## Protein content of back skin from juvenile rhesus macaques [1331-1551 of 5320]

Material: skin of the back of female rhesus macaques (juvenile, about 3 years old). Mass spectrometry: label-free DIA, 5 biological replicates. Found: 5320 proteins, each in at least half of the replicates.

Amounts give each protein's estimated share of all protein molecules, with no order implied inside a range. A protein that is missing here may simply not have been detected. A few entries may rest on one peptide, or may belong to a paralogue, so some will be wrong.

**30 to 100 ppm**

| id | protein name |
| --- | --- |
| A0A0H4LDT8 | Immunglobulin light chain variable region |
| A0A0H4LVA9 | Immunglobulin light chain variable region |
| A0A1D5Q043 |  |
| A0A1D5Q0D8 |  |
| A0A1D5Q284 |  |
| A0A1D5Q686 |  |
| A0A1D5Q6N4 |  |
| A0A1D5Q8K6 |  |
| A0A1D5QA53 |  |
| A0A1D5QDU0 |  |
| A0A1D5QEU0 |  |
| A0A1D5QEX3 |  |
| A0A1D5QEY1 |  |
| A0A1D5QG32 |  |
| A0A1D5QGI9 |  |
| A0A1D5QHI0 |  |
| A0A1D5QIR6 |  |
| A0A1D5QJ12 |  |
| A0A1D5QL88 |  |
| A0A1D5QMG6 | Ig-like domain-containing protein |
| A0A1D5QQ74 |  |
| A0A1D5QR02 |  |
| A0A1D5QSQ7 |  |
| A0A1D5QTJ0 |  |
| A0A1D5QV23 |  |
| A0A1D5QWP0 |  |
| A0A1D5R6X7 |  |
| A0A1D5R708 |  |
| A0A1D5R848 |  |
| A0A1D5R8E2 |  |
| A0A1D5R940 | Ig-like domain-containing protein |
| A0A1D5RGJ9 |  |
| A0A1D5RJN2 |  |
| A0A1D5RKW0 |  |
| A0A1D5RL41 |  |
| ABHD14B | Putative protein-lysine deacylase ABHD14B |
| ACAT2 | Acetyl-CoA acetyltransferase 2 |
| ACIN1 | Apoptotic chromatin condensation inducer in the nucleus |
| ACLY | ATP-citrate synthase |
| ACTR1A | Actin related protein 1A |
| ACTR1B | Actin related protein 1B |
| AFM | Afamin |
| ALDH9A1 | 4-trimethylaminobutyraldehyde dehydrogenase |
| AP2A1 | AP-2 complex subunit alpha |
| AP2M1 | AP-2 complex subunit mu |
| APEX1 | DNA repair nuclease/redox regulator APEX1 |
| APH1A | Gamma-secretase subunit APH-1 |
| ARF6 | ADP-ribosylation factor 6 |
| ARHGDIA | Rho GDP-dissociation inhibitor 1 |
| ATP2A3 | Calcium-transporting ATPase |
| ATP6V0D1 | V-type proton ATPase subunit |
| ATP6V1E1 | ATPase H+ transporting V1 subunit E1 |
| BCAT2 | Branched-chain-amino-acid aminotransferase |
| BPGM | Phosphoglycerate mutase |
| C1QBP | Complement component 1 Q subcomponent-binding protein, mitochondrial |
| CAB39 | Calcium-binding protein 39 |
| CAMK2D | calcium/calmodulin-dependent protein kinase |
| CCAR2 | Cell cycle and apoptosis regulator 2 |
| CRYL1 | L-gulonate 3-dehydrogenase |
| CRYM | Ketimine reductase mu-crystallin |
| CSDE1 | Cold shock domain-containing protein E1 |
| CST3 | Cystatin-C |
| CYFIP1 | Cytoplasmic FMR1-interacting protein 1 isoform a |
| CYGB | Cytoglobin |
| DAG1 | Dystroglycan 1 |
| DCTN1 | Dynactin subunit 1 |
| DHRS7C | Dehydrogenase/reductase SDR family member 7C |
| DHX15 | ATP-dependent RNA helicase DHX15 |
| DLAT | Acetyltransferase component of pyruvate dehydrogenase complex |
| DSG3 | Desmoglein 3 |
| DTNA | Dystrobrevin |
| DUSP3 | Dual specificity protein phosphatase |
| EGK_00555 | ADP-ribosylhydrolase ARH3 |
| EGK_01256 | 26S proteasome non-ATPase regulatory subunit 4 |
| EGK_04077 | Histidine ammonia-lyase |
| EGK_07278 | K Homology domain-containing protein |
| EGK_07926 | Fructose-1,6-bisphosphatase isozyme 2 |
| EGK_08523 | Medium-chain acyl-CoA ligase ACSF2, mitochondrial |
| EGK_09938 | Endophilin-A2 |
| EGK_10563 | 26S proteasome non-ATPase regulatory subunit 8 |
| EGK_12173 | Dynein light intermediate chain |
| EGK_13111 | Adenine phosphoribosyltransferase |
| EGK_13319 | Keratin-associated protein 19-5 |
| EGK_15361 | Laminin subunit alpha-2 |
| EGK_15778 | General vesicular transport factor p115 |
| EGK_18412 | Large ribosomal subunit protein P1 |
| EGK_18575 | Eukaryotic translation initiation factor 5 |
| EGK_19345 | Protein scribble homolog |
| EGK_20242 | Hydroxyacyl-CoA dehydrogenase trifunctional multienzyme complex subunit beta |
| EGK_21465 | Large ribosomal subunit protein eL33 |
| EIF3D | Eukaryotic translation initiation factor 3 subunit D |
| ENSA | Alpha-endosulfine |
| EPS15L1 | Epidermal growth factor receptor substrate 15-like 1 |
| ESYT1 | Extended synaptotagmin-1 |
| F6QAL8 |  |
| F6QPG9 |  |
| F6RW81 |  |
| F6S2N2 |  |
| F6T9J7 |  |
| F6TLR3 |  |
| F6UVF4 |  |
| F6VB85 |  |
| F6W1J6 |  |
| F6XY31 |  |
| F6Z6Q9 |  |
| F7DQQ2 |  |
| F7ECW9 |  |
| F7ESV5 |  |
| F7FEL4 |  |
| F7GLR3 |  |
| F7GNS6 |  |
| F7GXQ7 |  |
| FAH | Fumarylacetoacetase |
| FAHD1 | Oxaloacetate tautomerase FAHD1, mitochondrial |
| FAM83H | Family with sequence similarity 83 member H |
| FBLN2 | Fibulin-2 |
| FERMT2 | FERM domain containing kindlin 2 |
| FIS1 | Claudin |
| FKBP5 | peptidylprolyl isomerase |
| G3BP1 | Ras GTPase-activating protein-binding protein 1 |
| GAR1 | H/ACA ribonucleoprotein complex subunit |
| GDI1 | Rab GDP dissociation inhibitor |
| GLUL | Glutamine synthetase |
| GM2A | Ganglioside GM2 activator |
| GNG12 | Guanine nucleotide-binding protein subunit gamma |
| GNPDA1 | Glucosamine-6-phosphate isomerase |
| GSTK1 | Glutathione S-transferase kappa |
| HCFC1 | Host cell factor 1 |
| HCLS1 | Hematopoietic lineage cell-specific protein |
| HIBADH | 3-hydroxyisobutyrate dehydrogenase |
| HM13 | Histocompatibility minor 13 |
| HSPA4L | Heat shock 70 kDa protein 4L |
| HSPB7 | Heat shock protein beta-7 |
| HYOU1 | Hypoxia up-regulated protein 1 |
| IARS | Isoleucine--tRNA ligase, cytoplasmic |
| IGFL4 | IGF like family member 4 |
| IMPA2 | Inositol-1-monophosphatase |
| ISYNA1 | Inositol-3-phosphate synthase 1 |
| ITGA5 | Integrin alpha-5 |
| ITIH1 | Inter-alpha-trypsin inhibitor heavy chain H1 |
| IVD | Isovaleryl-CoA dehydrogenase, mitochondrial |
| KANK1 | KN motif and ankyrin repeat domains 1 |
| KLC4 | Kinesin light chain |
| KLNJ | Kallikrein J |
| KRT82 | Keratin 82 |
| LARP1 | La ribonucleoprotein 1, translational regulator |
| LMCD1 | LIM and cysteine-rich domains protein 1 |
| LMOD1 | Leiomodin-1 |
| LOC114669955 | Protein FAM25A |
| LRRN4CL | LRRN4 C-terminal like |
| LSM12 | LSM12 homolog |
| MAOA | Amine oxidase |
| MAPRE3 | Microtubule-associated protein RP/EB family member 3 |
| MARC2 | Mitochondrial amidoxime reducing component 2 |
| MBP | Myelin basic protein |
| MCTS1 | Malignant T-cell-amplified sequence |
| MTCH2 | Mitochondrial carrier homolog 2 |
| NARS1 | Asparagine--tRNA ligase, cytoplasmic |
| ND3 | NADH-ubiquinone oxidoreductase chain 3 |
| NDUFA10 | NADH dehydrogenase [ubiquinone] 1 alpha subcomplex subunit 10, mitochondrial |
| NDUFA9 | NADH dehydrogenase [ubiquinone] 1 alpha subcomplex subunit 9, mitochondrial |
| NECTIN1 | Nectin-1 |
| NFIB | Nuclear factor 1 |
| NSDHL | Sterol-4-alpha-carboxylate 3-dehydrogenase, decarboxylating |
| NUCB2 | Nucleobindin-2 |
| OBSL1 | Obscurin-like protein 1 |
| OSTF1 | Osteoclast-stimulating factor 1 |
| PDLIM3 | PDZ and LIM domain protein 3 |
| PDZK1 | Na(+)/H(+) exchange regulatory cofactor NHE-RF3 |
| PFDN2 | Prefoldin subunit 2 |
| PFDN5 | Prefoldin subunit 5 |
| PFKP | ATP-dependent 6-phosphofructokinase |
| PGM5 | Phosphoglucomutase 5 |
| PLD3 | 5'-3' exonuclease PLD3 |
| PLIN4 | Perilipin 4 |
| PML | Protein PML |
| PPP1CB | Serine/threonine-protein phosphatase |
| PRCP | Lysosomal Pro-X carboxypeptidase |
| PRMT5 | Protein arginine N-methyltransferase 5 |
| PROSC | Pyridoxal phosphate homeostasis protein |
| PSIP1 | PC4 and SFRS1-interacting protein |
| PSME2 | Proteasome activator complex subunit 2 |
| PSMF1 | Proteasome inhibitor PI31 subunit |
| PURB | Purine rich element binding protein B |
| RAB3B | Ras-related protein Rab-3 |
| RABL3 | Rab-like protein 3 |
| RBBP9 | Serine hydrolase RBBP9 |
| RCC1 | Regulator of chromosome condensation |
| REEP5 | Receptor expression-enhancing protein |
| RNASE6 | Ribonuclease K6 |
| RNPEP | Aminopeptidase B |
| RYR1 | Ryanodine receptor 1 |
| SAFB | Scaffold attachment factor B |
| SAMHD1 | Deoxynucleoside triphosphate triphosphohydrolase SAMHD1 |
| SAMM50 | SAMM50 sorting and assembly machinery component |
| SARNP | SAP domain-containing ribonucleoprotein |
| SCEL | Sciellin |
| SERPINB8 | Serpin B8 isoform a |
| SF3A1 | Splicing factor 3A subunit 1 |
| SHMT2 | Serine hydroxymethyltransferase |
| SLC25A1 | Tricarboxylate transport protein, mitochondrial |
| SLMAP | Sarcolemmal membrane-associated protein |
| SNRPE | Small nuclear ribonucleoprotein E |
| SNTA1 | Alpha-1-syntrophin |
| SNX1 | Sorting nexin-1 |
| SPTBN2 | Spectrin beta chain |
| SRSF11 | Serine and arginine rich splicing factor 11 |
| SSRP1 | FACT complex subunit SSRP1 |
| STOML3 | Stomatin like 3 |
| STUB1 | E3 ubiquitin-protein ligase CHIP |
| SUCLA2 | Succinate--CoA ligase [ADP-forming] subunit beta, mitochondrial |
| SURF4 | Surfeit locus protein 4 |
| TFG | Protein TFG isoform 1 |
| THRAP3 | Thyroid hormone receptor associated protein 3 |
| TMEM97 | Transmembrane protein 97 |
| TNNC1 | Troponin C, slow skeletal and cardiac muscles |
| TNPO2 | Transportin 2 |
| TOPORS | E3 ubiquitin-protein ligase Topors |
| TWF1 | Twinfilin-1 |
| UBE2M | NEDD8-conjugating enzyme UBC12 |
| UGDH | UDP-glucose 6-dehydrogenase |